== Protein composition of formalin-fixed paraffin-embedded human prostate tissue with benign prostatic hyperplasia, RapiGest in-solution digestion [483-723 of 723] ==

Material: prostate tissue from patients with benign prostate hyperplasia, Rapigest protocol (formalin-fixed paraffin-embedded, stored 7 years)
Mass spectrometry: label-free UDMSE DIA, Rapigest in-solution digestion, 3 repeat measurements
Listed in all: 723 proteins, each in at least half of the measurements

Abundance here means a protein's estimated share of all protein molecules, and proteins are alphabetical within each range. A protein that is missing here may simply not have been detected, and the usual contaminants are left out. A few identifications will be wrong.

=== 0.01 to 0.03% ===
ACADVL
ACAT1
ACO1
ACP1
ACTN2
AK2
ALDH1A3
ALDH1B1
ALDH6A1
AMOTL1
ANKRD35
APOE
APRT
ARHGDIB
ARL6IP5
ARPC2
ARPC3
ASAH1
ASPN
ATIC
ATP1A1
ATP5F1C
BAG2
BCOR
BICDL2
C11orf54
C9
CA3
CADPS
CALU
CAPG
CAPZA2
CAPZB
CCT7
CDC42BPB
CDC42BPG
CDK13
CES1
COG1
COPG1
COX4I1
CP
CPNE8
CS
CYCS
DBNL
DDAH2
DDX1
DDX5
DLD
DNPEP
DUSP3
EIF3G
EIF5A
EPS8L1
ETFA
FAU
FKBP4
FUCA1
FYCO1
FYN
GAPDHS
GBP1
GNAO1
GOT2
GPX3
GRHPR
GSR
GSTM3
GTF3C1
GUSB
HLA-DRB1
HMGB2
HNRNPH3
HRG
HSD17B10
HSP90AB3P
HSPA4
ILF2
ILK
IQGAP2
KHSRP
KIF16B
KNG1
LAMA4
LAP3
LASP1
LMAN1
LMNB1
LOXL1
LTA4H
LYZ
MACROH2A2
MAP4
MAPK8IP3
MAPRE1
MAT2A
MATR3
MCCC2
NAGK
NAP1L4
NDUFS1
NPEPPS
ODAD3
OLFML1
PABPC1
PABPC3
PAFAH1B2
PCM1
PDCD6IP
PDHB
PDLIM5
PDXK
PGLS
PGM2
PHLPP1
PKLR
PLIN3
PLP2
PPP1CB
PPP1R7
PPP2CB
PRDX4
PSMA1
PSMA2
PSMA3
PSMC4
PSME1
PTGR1
RAB27A
RAB2B
RAB3B
RAB6B
RBMX
RDX
RPL13A
RPL15
RPL17
RPL26L1
RPL3
RPL34
RPL35A
RPL4
RPL6
RPLP2
RPN2
RPS12
RPS18
RPS5
S100A9
SDHA
SEC22B
SEPTIN11
SEPTIN9
SERPINF1
SLC25A6
SLMAP
SMS
SND1
SNTB2
SPECC1L
SRP14
SRSF10
SSBP1
SSR4
STIP1
SYNCRIP
TACSTD2
TGFB1I1
TMED10
TMED4
TMED9
TMEM43
TPM3
TRAP1
TRIM28
TSPO
TUBB2A
TUBB3
TUBB6
TXNDC17
UBE2L3
UBE2N
USP5
VAPA
WWC3
XRCC5
YWHAH

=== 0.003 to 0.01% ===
ACAA2
ALDH1A2
APOA4
BAIAP3
BLVRA
CCDC157
CCDC88C
CDK12
CEP135
CPNE3
CPNE4
DDAH1
DPYS
EFTUD2
FAM184A
GNA13
GNAS
GPX1
HCK
HNRNPAB
HNRNPDL
HSP90AA4P
IGHV3-30
IGHV3-33
KIF5C
KLK2
MYH1
MYH13
MYH16
MYH2
MYH3
NIN
NRCAM
PFKL
RAB35
RAB4B
RAB8A
RAP1B
SAFB
SAFB2
SART3
SEPTIN14
TUBB2B
TUBB4A
UBE2M
VPS4A

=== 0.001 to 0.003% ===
ACTR3B
HSP90B2P
KATNAL2
KRT20
MAPK13
STK3

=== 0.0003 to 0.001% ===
KIF5B